## dhc-4 (Dynein Heavy Chain) in Caenorhabditis elegans

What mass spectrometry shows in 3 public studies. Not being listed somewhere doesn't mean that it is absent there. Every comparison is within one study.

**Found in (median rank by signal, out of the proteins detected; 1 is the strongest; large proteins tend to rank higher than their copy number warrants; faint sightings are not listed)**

• whole organism [rank 2000 of 4500 (2 studies, 2000 to 2100)]

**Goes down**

• UV-B (60 mJ/cm2, 6 h) vs mock treatment — whole L1 larvae of Caenorhabditis elegans (wild type N2) — 3.5× (n=5)
• UV-B (60 mJ/cm2, 6 h) vs mock treatment — whole L1 larvae of Caenorhabditis elegans lin-52(n771) mutants — 2.6× (n=5)
• metformin (100 mM) vs untreated, in wild-type worms — whole wild-type Caenorhabditis elegans worms grown on E. coli — 1.5× (n=3)